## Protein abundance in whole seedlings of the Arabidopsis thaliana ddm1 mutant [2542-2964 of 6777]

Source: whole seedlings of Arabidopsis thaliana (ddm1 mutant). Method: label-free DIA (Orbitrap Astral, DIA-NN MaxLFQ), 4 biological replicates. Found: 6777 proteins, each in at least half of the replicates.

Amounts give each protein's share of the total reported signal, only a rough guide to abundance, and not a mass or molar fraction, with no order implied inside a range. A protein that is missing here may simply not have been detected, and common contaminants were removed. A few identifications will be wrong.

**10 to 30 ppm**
  4CLL9, 4-coumarate--CoA ligase-like 9 [Q84P23]
  AAC2, ADP,ATP carrier protein 2, mitochondrial [P40941]
  AAE5, Probable acyl-activating enzyme 5, peroxisomal [Q9FFE6]
  AARE, Acylamino-acid-releasing enzyme [Q84LM4]
  AATP1, ADP,ATP carrier protein 1, chloroplastic [Q39002]
  ABC1, Protein ABC transporter 1, mitochondrial [Q9SBB2]
  ABCF4, ABC transporter F family member 4 [Q9M1H3]
  ABCI11, ABC transporter I family member 11, chloroplastic [Q8LEF6]
  ACA10, Calcium-transporting ATPase 10, plasma membrane-type [Q9SZR1]
  ACBP6, Acyl-CoA-binding domain-containing protein 6 [P57752]
  ACC1, Acetyl-CoA carboxylase 1 [Q38970]
  ADT2, Arogenate dehydratase/prephenate dehydratase 2, chloroplastic [Q9SSE7]
  AGD5, ADP-ribosylation factor GTPase-activating protein AGD5 [Q9FL69]
  AGD8, Probable ADP-ribosylation factor GTPase-activating protein AGD8 [Q8H100]
  AGO1, Protein argonaute 1 [O04379]
  AHASS2, Acetolactate synthase small subunit 2, chloroplastic [Q9FFF4]
  AK2, Aspartokinase 2, chloroplastic [O23653]
  AKR4C8, Aldo-keto reductase family 4 member C8 [O80944]
  AL6, PHD finger protein ALFIN-LIKE 6 [Q8S8M9]
  ANN4, Annexin D4 [Q9ZVJ6]
  APG, GDSL esterase/lipase APG [Q9LU14]
  APP2, Aminopeptidase P2 [Q8RY11]
  APSE, Alpha-galactosidase [F4JCI4]
  ARAC4, Rac-like GTP-binding protein ARAC4 [Q38919]
  ARL8B, ADP-ribosylation factor-like protein 8b [Q93Y31]
  ASA2, Anthranilate synthase alpha subunit 2, chloroplastic [P32069]
  ASB1, Anthranilate synthase beta subunit 1, chloroplastic [Q42565]
  ASN1, Asparagine synthetase [glutamine-hydrolyzing] 1 [P49078]
  At1g01540, Probable serine/threonine-protein kinase At1g01540 [Q3EDL4]
  At1g03350, BSD domain-containing protein [Q9ZVT6]
  At1g04680, Probable pectate lyase 1 [Q940Q1]
  At1g05350, Ubiquitin-like modifier-activating enzyme 5 [O23034]
  At1g08160, Uncharacterized protein At1g08160 [Q8VZ13]
  At1g09160, Probable protein phosphatase 2C 5 [O80492]
  At1g14710, Hydroxyproline-rich glycoprotein family protein [F4HWB0]
  At1g15730, At1g15730/F7H2_7 [Q9LMR1]
  At1g16210, Coiled-coil protein [Q8VYC9]
  At1g21400, 2-oxoisovalerate dehydrogenase subunit alpha 1, mitochondrial [Q9LPL5]
  At1g21440, At1g21440 [Q501F7]
  At1g22430, Alcohol dehydrogenase-like 1 [Q9SK86]
  At1g24300, GYF domain-containing protein [F4I983]
  At1g26850, Probable methyltransferase PMT2 [B9DFI7]
  At1g28670, GDSL esterase/lipase At1g28670 [Q38894]
  At1g33680, KH domain-containing protein [Q0WLY0]
  At1g44820, At1g44820 [Q9LPE9]
  At1g47710, Serpin-ZX [Q9S7T8]
  At1g51730, Ubiquitin-conjugating enzyme family protein [Q9C8I1]
  At1g53070, Lectin-like protein At1g53070 [Q9LNN2]
  At1g57770, FAD/NAD(P)-binding oxidoreductase family protein [Q9FVR9]
  At1g62780, Dimethylallyl, adenosine tRNA methylthiotransferase [Q8VY70]
  At1g64330, At1g64330 [Q9C7V7]
  At1g64500, F1N19.7 [Q9SGW5]
  At1g64680, At1g64680 [Q9SGU7]
  At1g70570, Anthranilate phosphoribosyltransferase [Q9C5F4]
  At1g72640, At1g72640 [Q6NMC1]
  At1g75220, Sugar transporter ERD6-like 6 [Q9FRL3]
  At1g77122, At1g77122 [Q56XE2]
  At1g78915, Tetratricopeptide repeat (TPR)-like superfamily protein [F4IBX5]
  At1g79010, NADH dehydrogenase [ubiquinone] iron-sulfur protein 8-A, mitochondrial [Q42599]
  At1g80270, Pentatricopeptide repeat-containing protein At1g80270, mitochondrial [Q9C977]
  At2g03510, Expressed protein [Q9ZQ87]
  At2g18330, AAA-type ATPase family protein [Q9ZPW5]
  At2g20060, Large ribosomal subunit protein uL4m [Q8VY61]
  At2g21960, Expressed protein [Q9SJ03]
  At2g24580, Probable sarcosine oxidase [Q9SJA7]
  At2g25280, AmmeMemoRadiSam system protein B [Q9SIR5]
  At2g26230, Uricase [O04420]
  At2g32600, At2g32600/T26B15.16 [O80897]
  At2g32910, DCD (Development and Cell Death) domain protein [F4IUS3]
  At2g35010, Thioredoxin O1, mitochondrial [O64764]
  At2g36580, Pyruvate kinase [Q9SJQ0]
  At2g36885, Expressed protein [Q8S8F1]
  At2g37240, Thioredoxin-like protein AAED1, chloroplastic [Q9ZUU2]
  At2g41950, At2g41950/T6D20.26 [O23684]
  At2g42710, Large ribosomal subunit protein uL1c [Q8RWT4]
  At2g45060, Alanine-tRNA ligase [Q94AZ5]
  At3g02880, Probable inactive receptor kinase At3g02880 [Q9M8T0]
  At3g04480, Diphthine--ammonia ligase [F4J3Q1]
  At3g06770, Pectin lyase-like superfamily protein [A0A1I9LN94]
  At3g07680, Transmembrane emp24 domain-containing protein p24beta2 [Q9S7M9]
  At3g11930, Adenine nucleotide alpha hydrolases-like superfamily protein [F4J8J7]
  At3g12260, NADH dehydrogenase [ubiquinone] 1 alpha subcomplex subunit 6 [Q9LHI0]
  At3g13560, Glucan endo-1,3-beta-glucosidase 4 [Q94CD8]
  At3g14220, GDSL esterase/lipase At3g14220 [Q9LJP2]
  At3g18860, Transducin family protein / WD-40 repeat family protein [F4J9W8]
  At3g22850, Aluminum induced protein with YGL and LRDR motifs [Q9LIL3]
  AT3G23760.1, Transferring glycosyl group transferase [Q8L9Q7]
  At3g25150, Nuclear transport factor 2 (NTF2) family protein with RNA binding (RRM-RBD-RNP motifs) domain-containing protein [F4J8X6]
  At3g53970, Probable proteasome inhibitor [Q9M330]
  At3g58600, Adaptin ear-binding coat-associated protein 1 NECAP-1 [Q84WV7]
  At3g62110, AT3g62110 [Q9FPJ2]
  At4g02340, soluble epoxide hydrolase [O81299]
  At4g02360, T14P8.17 [O81297]
  At4g03150, AT4g03150/F4C21_7 [Q944G6]
  At4g11175, Translation initiation factor IF-1, chloroplastic [O82499]
  At4g11860, FAM63A-like protein (DUF544) [Q8LE63]
  At4g14100, Uncharacterized protein At4g14100 [Q67YC9]
  At4g16260, Probable glucan endo-1,3-beta-glucosidase At4g16260 [Q8VZJ2]
  At4g18970, GDSL esterase/lipase At4g18970 [Q93YW8]
  At4g20750, AT4g20760/F21C20_110 [Q941A7]
  At4g21020, Late embryogenesis abundant protein (LEA) family protein [Q9SUB2]
  At4g24350, Phosphorylase superfamily protein [A0A1P8B6Q8]
  At4g26650, AT4g26650/T15N24_100 [Q8W569]
  At4g33500, Probable protein phosphatase 2C 62 [Q93V88]
  At4g33760, Aspartate--tRNA ligase, chloroplastic/mitochondrial [F4JJT9]
  At4g36700, Vicilin-like seed storage protein At4g36700 [F4JQG6]
  AT4TE16945.B__longsense__AT4TE16945.B.1:
  At5g01390, DNAJ heat shock family protein [Q9M034]
  At5g02890, At5g02890 [Q9LYZ6]
  At5g09620, Gb|AAD14519.1 [Q9LXC6]
  At5g10460, At5g10460 [Q6DBI9]
  At5g10950, Tudor/PWWP/MBT superfamily protein [Q9LEU5]
  At5g12940, Leucine-rich repeat (LRR) family protein [Q9LXU5]
  At5g14430, Probable methyltransferase PMT9 [Q8VZV7]
  At5g21060, Homoserine dehydrogenase [Q84JZ4]
  At5g23250, Succinate--CoA ligase [ADP-forming] subunit alpha-2, mitochondrial [Q8LAD2]
  At5g23400, Disease resistance protein-like [Q9FHL8]
  At5g25754, Eukaryotic translation initiation factor 3 subunit L [F4JY76]
  At5g27450, Mevalonate kinase [P46086]
  At5g34940, Heparanase-like protein 3 [Q9FZP1]
  At5g35180, ENHANCED DISEASE RESISTANCE protein (DUF1336) [A0A1P8BH65]
  At5g36230, ARM repeat superfamily protein [Q93ZC2]
  At5g42250, Alcohol dehydrogenase-like 7 [Q9FH04]
  At5g45020, AT5g45020/K21C13_21 [Q9FL95]
  At5g47540, Putative MO25-like protein At5g47540 [Q9FGK3]
  At5g49980, Transport inhibitor response 1-like protein [Q9LTX2]
  At5g52410, Oxidoreductase/transition metal ion-binding protein [F4KG64]
  At5g55860, WEB family protein At5g55860 [Q9LVQ4]
  At5g64430, At5g64430 [Q9FGF3]
  At5g65910, BSD domain-containing protein [Q9FHP0]
  ATGLSA2, Cell division related protein-like [Q9LHS5]
  ATJ13, Chaperone protein dnaJ 13 [Q39079]
  B'ETA, Serine/threonine protein phosphatase 2A 59 kDa regulatory subunit B' eta isoform [Q9LU89]
  BAG4, BAG family molecular chaperone regulator 4 [Q8RX71]
  BETAC-AD, Beta-adaptin-like protein C [O81742]
  BGAL2, Beta-galactosidase 2 [Q9LFA6]
  BGAL4, Beta-galactosidase 4 [Q9SCV8]
  BGLU18, Beta-D-glucopyranosyl abscisate beta-glucosidase [Q9SE50]
  BRO1, Vacuolar-sorting protein BRO1 [F4HXZ1]
  BSD2, Protein BUNDLE SHEATH DEFECTIVE 2, chloroplastic [Q9SN73]
  BZIP25, Basic leucine zipper 25 [Q9M1G6]
  BZIP30, bZIP transcription factor 30 [Q9SIG8]
  CAD5, Cinnamyl alcohol dehydrogenase 5 [O49482]
  CARK1, Receptor-like cytoplasmic kinase 1 [Q9LUT0]
  CBF5, H/ACA ribonucleoprotein complex subunit 4 [Q9LD90]
  CCB1, Protein COFACTOR ASSEMBLY OF COMPLEX C SUBUNIT B CCB1, chloroplastic [Q9LSE4]
  CCS, Copper chaperone for superoxide dismutase, chloroplastic/cytosolic [Q9LD47]
  CDI, Protein CDI [Q9XIP8]
  CGL160, Protein CONSERVED ONLY IN THE GREEN LINEAGE 160, chloroplastic [O82279]
  CHC1, Clathrin heavy chain 1 [Q0WNJ6]
  CHI1, Chalcone--flavanone isomerase 1 [P41088]
  CHI3, Probable chalcone--flavanone isomerase 3 [Q8VZW3]
  ChiC, Class V chitinase [O81862]
  CHMP1B, ESCRT-related protein CHMP1B [Q9SSM4]
  CIB22, NADH dehydrogenase [ubiquinone] 1 beta subcomplex subunit 9 [Q945M1]
  CID7, Polyadenylate-binding protein-interacting protein 7 [O64843]
  CIPK26, CBL-interacting serine/threonine-protein kinase 26 [Q84VQ3]
  CLPF, Clp protease adapter protein ClpF, chloroplastic [Q67Y99]
  CML50, Probable calcium-binding protein CML50 [Q9FYE4]
  CNX1, Molybdopterin biosynthesis protein CNX1 [Q39054]
  CPA, N-carbamoylputrescine amidase [Q8VYF5]
  CPK6, Calcium-dependent protein kinase 6 [Q38872]
  CRD, 12S seed storage protein CRD [Q9ZWA9]
  CS26, S-sulfo-L-cysteine synthase (O-acetyl-L-serine-dependent), chloroplastic [O22682]
  CSE, Caffeoylshikimate esterase [Q9C942]
  CTPA2, Carboxyl-terminal-processing peptidase 2, chloroplastic [O23614]
  CUL4, Cullin-4 [Q8LGH4]
  CURT1C, Protein CURVATURE THYLAKOID 1C, chloroplastic [Q9M812]
  CXE5, Probable carboxylesterase 5 [Q9FX94]
  CYP71, Peptidyl-prolyl cis-trans isomerase CYP71 [Q8W4D0]
  CYP86A2, Cytochrome P450 86A2 [O23066]
  CYP97A3, Protein LUTEIN DEFICIENT 5, chloroplastic [Q93VK5]
  CYP98A3, Cytochrome P450 98A3 [O22203]
  CYS1, Cysteine proteinase inhibitor 1 [Q945Q1]
  CYSD2, Bifunctional L-3-cyanoalanine synthase/cysteine synthase D2 [Q9SXS7]
  DAPB3, Dihydrodipicolinate reductase-like protein CRR1, chloroplastic [Q9FJ82]
  DCL, Protein DCL homolog, chloroplastic [Q9C642]
  DEK2, DEK domain-containing chromatin-associated protein 2 [Q84JB7]
  DHDPS2, 4-hydroxy-tetrahydrodipicolinate synthase 2, chloroplastic [Q9FVC8]
  DHNAT1, 1,4-dihydroxy-2-naphthoyl-CoA thioesterase 1 [Q9SX65]
  DJA7, Molecular chaperone Hsp40/DnaJ family protein [Q0WN54]
  dl3740c, HSR201-like protein [O23392]
  DL4070W, Uncharacterized protein [F4JKZ9]
  DOT2, SART-1 family protein DOT2 [Q9LFE0]
  DPE1, 4-alpha-glucanotransferase DPE1, chloroplastic/amyloplastic [Q9LV91]
  DRG3, Developmentally-regulated G-protein 3 [Q9SVA6]
  DRP1E, Phragmoplastin DRP1E [Q9FNX5]
  DRP3A, Dynamin-related protein 3A [Q8S944]
  DSP4, Phosphoglucan phosphatase DSP4, chloroplastic [Q9FEB5]
  ECT4, YTH domain-containing protein ECT4 [A0A1P8AS03]
  ECT5, YTH domain-containing family protein [Q0WR25]
  EGY1, Probable zinc metalloprotease EGY1, chloroplastic [Q949Y5]
  EMB2369, Leucine--tRNA ligase, chloroplastic/mitochondrial [Q9XEA0]
  EMB2769, Cwf15 / Cwc15 cell cycle control family protein [Q9LK52]
  ERF1-3, Eukaryotic peptide chain release factor subunit 1-3 [P35614]
  EXL4, Protein EXORDIUM-like 4 [Q9FY71]
  EXLA1, Expansin-like A1 [Q9LZT4]
  EXPA8, Expansin-A8 [O22874]
  F12A12.150, DCL protein (DUF3223) [Q9SNB5]
  F22G10.8, At1g53640/F22G10.8 [Q9C8L9]
  F27K19_190, Transmembrane protein [Q9LY44]
  F6'H1, Feruloyl CoA ortho-hydroxylase 1 [Q9LHN8]
  F8A24.10, AT3g09850/F8A24_10 [Q9SF87]
  FAD6, Omega-6 fatty acid desaturase, chloroplastic [P46312]
  FAHD1, Oxaloacetate tautomerase FAHD1, mitochondrial [Q93ZE5]
  FATA, Oleoyl-acyl carrier protein thioesterase 1, chloroplastic [Q42561]
  FD3, Ferredoxin-3, chloroplastic [Q9ZQG8]
  FLAP1, FLUCTUATING-LIGHT-ACCLIMATION protein 1, chloroplastic [Q8RWI0]
  FLDH, NAD(P)-binding Rossmann-fold superfamily protein [F4JIW8]
  FLS1, Flavonol synthase/flavanone 3-hydroxylase [Q96330]
  G6PD2, Glucose-6-phosphate 1-dehydrogenase 2, chloroplastic [Q9FY99]
  G6PD5, Glucose-6-phosphate 1-dehydrogenase 5, cytoplasmic [Q9LK23]
  GAE6, UDP-glucuronate 4-epimerase 6 [Q9LIS3]
  GAMMACAL2, Gamma carbonic anhydrase-like 2, mitochondrial [Q9SMN1]
  GAUT8, Galacturonosyltransferase 8 [Q9LSG3]
  GCD1, Small ribosomal subunit protein mS75 [Q9LVA9]
  GEM, GLABRA2 expression modulator [Q8S8F8]
  GER2, Putative GDP-L-fucose synthase 2 [Q9LMU0]
  GGT1, Glutathione hydrolase 1 [Q8VYW6]
  GNAT5, GCN5-related N-acetyltransferase 5, chloroplastic [Q9LR91]
  GNAT7, GCN5-related N-acetyltransferase 7, chloroplastic [Q94AC8]
  GPAT4, Glycerol-3-phosphate 2-O-acyltransferase 4 [Q9LMM0]
  GRXS12, Monothiol glutaredoxin-S12, chloroplastic [Q8LBS4]
  GSTU17, Glutathione S-transferase U17 [Q9FUS8]
  GTL1, Trihelix transcription factor GTL1 [Q9C882]
  GUN4, Tetrapyrrole-binding protein, chloroplastic [Q9LX31]
  GYRA, DNA gyrase subunit A, chloroplastic/mitochondrial [Q9CAF6]
  H2AV/At2g38810, Histone H2A variant 1 [O23628]
  HHT1, Omega-hydroxypalmitate O-feruloyl transferase [Q94CD1]
  HISN2, Histidine biosynthesis bifunctional protein hisIE, chloroplastic [O82768]
  HIT4, Protein HEAT INTOLERANT 4 [A2RVJ8]
  HON5, At1g48620 [Q4V3D1]
  HRD3A, ERAD-associated E3 ubiquitin-protein ligase component HRD3A [Q9LM25]
  HTD1, Protein HEAT STRESS TOLERANT DWD 1 [Q9ZUN8]
  ICR2, Interactor of constitutive active ROPs 2, chloroplastic [Q9ZQC5]
  IDH2, Isocitrate dehydrogenase [NAD] regulatory subunit 2, mitochondrial [P93032]
  IPK2a, Inositol polyphosphate multikinase alpha [Q9LY23]
  ISE2, DExH-box ATP-dependent RNA helicase DExH15 chloroplastic [B9DFG3]
  ITPK1, Inositol-tetrakisphosphate 1-kinase 1 [Q9SBA5]
  KAI2, Probable esterase KAI2 [Q9SZU7]
  KPNB1, Importin subunit beta-1 [Q9FJD4]
  LAC3, Laccase-3 [Q56YT0]
  LAC7, Laccase-7 [Q9SR40]
  LACS1, Long chain acyl-CoA synthetase 1 [O22898]
  LACS8, Long chain acyl-CoA synthetase 8 [Q9SJD4]
  LACS9, Long chain acyl-CoA synthetase 9, chloroplastic [Q9CAP8]
  LEA, Probable dehydrin LEA [Q96261]
  LEA29, Late embryogenesis abundant protein 29 [Q9LW12]
  LLG1, GPI-anchored protein LLG1 [Q9FKT1]
  LON1, Lon protease homolog 1, mitochondrial [P93655]
  LPAT2, 1-acyl-sn-glycerol-3-phosphate acyltransferase 2 [Q8LG50]
  LRX3, Leucine-rich repeat extensin-like protein 3 [Q9T0K5]
  LTD, Protein LHCP TRANSLOCATION DEFECT [Q8VY88]
  LYSA1, Diaminopimelate decarboxylase 1, chloroplastic [Q949X7]
  MAEA, Protein MAEA homolog [Q9M2V9]
  MAGL15, Alpha/beta-Hydrolases superfamily protein [Q9C5I9]
  MAGO, Protein mago nashi homolog [O23676]
  MAJ23.90, AT5g10730/MAJ23_90 [Q93VH5]
  MAP1D, Methionine aminopeptidase 1D, chloroplastic/mitochondrial [Q9FV50]
  MAP2B, Methionine aminopeptidase 2B [Q56Y85]
  MBK5.16, Pyruvate kinase [Q9FFP6]
  MDAR4, Monodehydroascorbate reductase 4, peroxisomal [Q9LK94]
  MDF20.5, Isopentenyl-diphosphate delta-isomerase [Q9FM77]
  MES10, Methylesterase 10 [Q8S9K8]
  MFB13.23, Cf-5 disease resistance protein-like [Q9FLK9]
  MHJ24.11, AT5g64130/MHJ24_11 [Q93Z49]
  MIF21.11, indole-3-glycerol-phosphate synthase [Q9LUB2]
  MJB21.15, Maf-like protein [F4K331]
  MJE7.7, FAD-dependent oxidoreductase domain-containing protein 1 [Q9LV69]
  MLS, Malate synthase [Q9LZC3]
  MMI9.18, Plant invertase/pectin methylesterase inhibitor superfamily protein [Q9LVA4]
  MMT1, Methionine S-methyltransferase [Q9LTB2]
  MORF1, Multiple organellar RNA editing factor 1, mitochondrial [O49429]
  MOS1, Protein MODIFIER OF SNC1 1 [Q9SB63]
  MPK12, Mitogen-activated protein kinase 12 [Q8GYQ5]
  MQJ2.6, Cinnamoyl-CoA reductase-like protein [Q9FGH3]
  MRO11.7, GPI-anchored adhesin-like protein [Q9FF91]
  MSBP2, Membrane steroid-binding protein 2 [Q9M2Z4]
  MSF19.3, U4/U6.U5 small nuclear ribonucleoprotein [Q9FIE4]
  MSI2, WD-40 repeat-containing protein MSI2 [O22468]
  MSRB5, Peptide methionine sulfoxide reductase B5 [Q9ZS91]
  MSRB6, Peptide methionine sulfoxide reductase B6 [Q8GWF4]
  MTERF12, At4g09620 [Q9SST2]
  MUL3.6, AT5g57120/MUL3_6 [Q9LU74]
  MVA3.2, GPI inositol-deacylase [Q9FN84]
  NAA10, N-terminal acetyltransferase A complex catalytic subunit NAA10 [Q9FKI4]
  NAA25, N-terminal acetyltransferase B complex auxiliary subunit NAA25 [F4KEY9]
  NDC1, Alternative NAD(P)H-ubiquinone oxidoreductase C1, chloroplastic/mitochondrial [Q8GXR9]
  ndhO, NAD(P)H-quinone oxidoreductase subunit O, chloroplastic [Q9S829]
  NDT2, Nicotinamide adenine dinucleotide transporter 2, mitochondrial [Q8RWA5]
  NIFU3, NifU-like protein 3, chloroplastic [Q84RQ7]
  NLP2, Deaminated glutathione amidase, chloroplastic/cytosolic [Q94JV5]
  NMT3, Phosphoethanolamine N-methyltransferase 3 [Q9C6B9]
  NOP2A, 25S rRNA (cytosine-C(5))-methyltransferase NOP2A [Q9FG73]
  NPF8.3, Protein NRT1/ PTR FAMILY 8.3 [P46032]
  NRPB3, DNA-directed RNA polymerases II, IV and V subunit 3 [Q39211]
  NSP4, Thiohydroximate-O-sulfate sulfur/sulfate-lyase (nitrile-forming) NSP4 [O04316]
  NUDT7, Nudix hydrolase 7 [Q9SU14]
  OEP61, Outer envelope protein 61 [B7ZWR6]
  ORP3B, Oxysterol-binding protein-related protein 3B [Q9SR33]
  OVA1, Methionine--tRNA ligase, chloroplastic/mitochondrial [Q9M2T9]
  OVA2, Isoleucine--tRNA ligase, chloroplastic/mitochondrial [Q8RXK8]
  P4H2, Prolyl 4-hydroxylase 2 [F4JAU3]
  P4H4, Probable prolyl 4-hydroxylase 4 [Q8LAN3]
  PAL1, Phenylalanine ammonia-lyase 1 [P35510]
  PAL3, Phenylalanine ammonia-lyase 3 [P45725]
  PBG1, Proteasome subunit beta type-4 [Q7DLR9]
  PDC2, Pyruvate decarboxylase 2 [Q9FFT4]
  PDE194, Methionyl-tRNA formyltransferase, mitochondrial [Q9C712]
  PDE331, Expressed protein [Q9ZU48]
  PECT1, Ethanolamine-phosphate cytidylyltransferase [Q9ZVI9]
  PER42, Peroxidase 42 [Q9SB81]
  PER56, Peroxidase 56 [Q9LXG3]
  PEX14, Peroxisomal membrane protein PEX14 [Q9FXT6]
  PEX5, Peroxisome biogenesis protein 5 [Q9FMA3]
  PFD2, Prefoldin subunit 2 [Q9LJ98]
  PFK5, ATP-dependent 6-phosphofructokinase 5, chloroplastic [Q8VYN6]
  PHOT2, Phototropin-2 [P93025]
  PIP1.4, Probable aquaporin PIP1-4 [Q39196]
  PKP3, Plastidial pyruvate kinase 3, chloroplastic [Q93Z53]
  PLDDELTA, Phospholipase D delta [Q9C5Y0]
  PLGG1, Plastidal glycolate/glycerate translocator 1, chloroplastic [Q9FVQ4]
  PLSP1, Chloroplast processing peptidase [Q8H0W1]
  PME25, Probable pectinesterase/pectinesterase inhibitor 25 [Q94CB1]
  PME32, Probable pectinesterase/pectinesterase inhibitor 32 [Q9LXK7]
  PME44, Probable pectinesterase/pectinesterase inhibitor 44 [Q9SMY7]
  PNSB3, Photosynthetic NDH subunit of subcomplex B 3, chloroplastic [Q9LU21]
  PNSL3, Photosynthetic NDH subunit of lumenal location 3, chloroplastic [Q9SGH4]
  PP2AA2, Serine/threonine-protein phosphatase 2A 65 kDa regulatory subunit A beta isoform [Q38950]
  PPC1, Phosphoenolpyruvate carboxylase 1 [Q9MAH0]
  PPOX2, Protoporphyrinogen oxidase 2, chloroplastic/mitochondrial [Q8S9J1]
  PRS1, Ribose-phosphate pyrophosphokinase 1, chloroplastic [Q42581]
  PRS5, Ribose-phosphate pyrophosphokinase 5, chloroplastic [O64888]
  PRXIIC, Peroxiredoxin-2C [Q9SRZ4]
  PSBT, Photosystem II 5 kDa protein, chloroplastic [Q39195]
  PSL4, Glucosidase 2 subunit beta [Q9FM96]
  PTAC12, Protein PLASTID TRANSCRIPTIONALLY ACTIVE 12, chloroplastic [F4IHY7]
  PTAC14, Protein PLASTID TRANSCRIPTIONALLY ACTIVE 14 [Q84JF5]
  PTI11, PTI1-like tyrosine-protein kinase 1 [Q8H1G6]
  PUX5, Plant UBX domain-containing protein 5 [Q7Y175]
  PVA21, Vesicle-associated protein 2-1 [Q9LVU1]
  PYR1, Abscisic acid receptor PYR1 [O49686]
  PYRB, Aspartate carbamoyltransferase, chloroplastic [P49077]
  RANBP1C, Ran-binding protein 1 homolog c [P92985]
  RBD1, RNA-binding (RRM/RBD/RNP motifs) family protein [Q84JK1]
  RD29A, Low-temperature-induced 78 kDa protein [Q06738]
  REM1.4, Remorin 1.4 [Q9FFA5]
  RFS5, Probable galactinol--sucrose galactosyltransferase 5 [Q9FND9]
  RH24, DEAD-box ATP-dependent RNA helicase 24 [O22907]
  RHIP1, RGS1-HXK1-interacting protein 1 [Q84K90]
  RIBA2, Monofunctional riboflavin biosynthesis protein RIBA 2, chloroplastic [Q6NLQ7]
  RIBA3, Monofunctional riboflavin biosynthesis protein RIBA 3, chloroplastic [Q9FN89]
  RLPH2, Tyrosine-protein phosphatase RLPH2 [Q9SR62]
  RNC1, Ribonuclease III domain-containing protein RNC1, chloroplastic [Q9SZV0]
  RNS2, Ribonuclease 2 [P42814]
  RPI1, Probable ribose-5-phosphate isomerase 1 [Q9C998]
  RPL18AC, Large ribosomal subunit protein eL20x [Q9LUD4]
  RPN13, 26S proteasome regulatory subunit RPN13 [O48726]
  RPN1B, 26S proteasome non-ATPase regulatory subunit 2 homolog B [Q6XJG8]
  RPN9B, 26S proteasome non-ATPase regulatory subunit 13 homolog B [Q8GYA6]
  RPS21C, Small ribosomal subunit protein eS21y [Q3E902]
  SBE2.1, 1,4-alpha-glucan-branching enzyme 2-1, chloroplastic/amyloplastic [O23647]
  SCAMP3, Secretory carrier-associated membrane protein 3 [Q9M5P2]
  SCL30A, Serine/arginine-rich SC35-like splicing factor SCL30A [Q9LHP2]
  SCP2, Sterol carrier protein 2 [Q9FMN0]
  SCPL20, Serine carboxypeptidase-like 20 [Q8L7B2]
  SCPL26, Serine carboxypeptidase-like 26 [Q9ZQQ0]
  SCPL29, Serine carboxypeptidase-like 29 [Q949Q7]
  SDF2, Stromal cell-derived factor 2-like protein [Q93ZE8]
  SDRA, Short-chain dehydrogenase/reductase SDRA [Q9S9W2]
  SEC6, Exocyst complex component SEC6 [Q94AI6]
  SES1, Nucleophosmin [Q9SU93]
  SG1, protein SLOW GREEN 1, chloroplastic [Q9LS48]
  SIF3, Leucine-rich repeat protein kinase family protein [F4IB63]
  SKP1A, SKP1-like protein 1A [Q39255]
  SKS6, SKU5-similar 6 [F4I7X1]
  SMT1, Cycloartenol-C-24-methyltransferase [Q9LM02]
  SNF4, Sucrose nonfermenting 4-like protein [Q944A6]
  SOT12, Cytosolic sulfotransferase 12 [P52839]
  SPI-1, At1g71950 [Q9C8W7]
  SR1IP1, BTB/POZ domain-containing protein SR1IP1 [Q66GP0]
  SRP-54C, Signal recognition particle subunit SRP54 3 [P49967]
  SSB2, Nucleic acid-binding, OB-fold-like protein [Q9LII1]
  STR2, Thiosulfate/3-mercaptopyruvate sulfurtransferase 2 [Q24JL3]
  SVB, At1g56580/F25P12_18 [Q9FXB0]
  SWIB2, Expressed protein [O82326]
  SYP132, Syntaxin-132 [Q8VZU2]
  SYP71, Syntaxin-71 [Q9SF29]
  T1B9.26, PPPDE putative thiol peptidase family protein [Q9SFT9]
  T22E16.90, glucan endo-1,3-beta-D-glucosidase [Q9M2T6]
  T3M22.5, Metallo-hydrolase/oxidoreductase superfamily protein [Q9C535]
  TET8, Tetraspanin-8 [Q8S8Q6]
  TFCA, Tubulin-folding cofactor A [O04350]
  TGD5, Protein TRIGALACTOSYLDIACYLGLYCEROL 5, chloroplastic [Q8VY77]
  TH1, Thiamine biosynthetic bifunctional enzyme TH1, chloroplastic [Q5M731]
  TIC20-II, Protein TIC 20-II, chloroplastic [O82251]
  TIM50, Mitochondrial import inner membrane translocase subunit TIM50 [Q8VYE2]
  TOC34, Translocase of chloroplast 34, chloroplastic [Q38906]
  TOL9, TOM1-like protein 9 [Q8L860]
  TPL, Protein TOPLESS [Q94AI7]
  TPLATE, Protein TPLATE [F4J8D3]
  TRM112A, Multifunctional methyltransferase subunit TRM112 homolog A [Q8LFJ5]
  TRX5, Thioredoxin H5 [Q39241]
  U2AF65A, Splicing factor U2af large subunit A [O23212]
  UBA2A, UBP1-associated protein 2A [Q9LES2]
  UBC27, Ubiquitin-conjugating enzyme E2 27 [Q9FI61]
  UCH3, Ubiquitin carboxyl-terminal hydrolase 3 [Q8GWE1]
  UCRY, Cytochrome b-c1 complex subunit 10, mitochondrial [Q94K78]
  UGT74B1, UDP-glycosyltransferase 74B1 [O48676]
  UGT76C2, UDP-glycosyltransferase 76C2 [Q9FIA0]
  UKL1, Uridine/cytidine kinase UKL1, chloroplastic [Q9FKS0]
  UPL2, E3 ubiquitin-protein ligase UPL2 [Q8H0T4]
  UREG, Urease accessory protein G [O64700]
  VHA-G2, V-type proton ATPase subunit G2 [O82629]
  VIP1, Inositol hexakisphosphate and diphosphoinositol-pentakisphosphate kinase VIP1 [F4J8C6]
  VPS11, Vacuolar protein-sorting-associated protein 11 homolog [Q9SJ40]
  VPS2.1, Vacuolar protein sorting-associated protein 2 homolog 1 [Q9SKI2]
  WDL5, Protein WVD2-like 5 [Q94C48]
  WDR12, Ribosome biogenesis protein WDR12 homolog [Q9LF27]
  WLIM2B, LIM domain-containing protein WLIM2b [Q9M047]
  XBCP3, At1g09850 [Q0WVJ5]
  ycf3, Photosystem I assembly protein Ycf3 [P61843]
  ZFN1, Zinc finger CCCH domain-containing protein 33 [Q8GXX7]